## Intracellular metabolites in human BT-474 breast cancer cells after 24 h of 100 µM C75 versus vehicle

C75 is a synthetic α-methylene-γ-butyrolactone used to inhibit fatty acid synthase, the enzyme that makes palmitate from acetyl-CoA and malonyl-CoA. At high concentrations it is also reported to act on other targets, including carnitine palmitoyltransferase 1. The study found that several commonly used FASN inhibitors do not reproduce the metabolic signature of FASN inhibition. BT-474 breast cancer cells were given 100 µM C75, the top dose tested, or DMSO for 24 h. Cell extracts were profiled by targeted HILIC tandem mass spectrometry in negative ion mode.

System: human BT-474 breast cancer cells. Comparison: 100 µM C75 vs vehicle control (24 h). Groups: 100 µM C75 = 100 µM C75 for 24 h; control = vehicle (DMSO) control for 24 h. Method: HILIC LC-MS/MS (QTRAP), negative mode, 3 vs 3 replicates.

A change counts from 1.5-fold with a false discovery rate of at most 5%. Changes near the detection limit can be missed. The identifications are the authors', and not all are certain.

Of 46 compounds tested, 1 was higher and none lower in “100 µM C75” than in “control”.

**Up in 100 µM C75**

| metabolite | factor | consistent replicates |
| --- | --- | --- |
| Lauroyl-CoA | 2.4x | 3/3 |

Even at this high dose, lauroyl-CoA, a low-abundance medium-chain acyl-CoA, rises 2.4-fold. Malonyl-CoA is not among the changes, which argues against strong FASN blockade in these cells.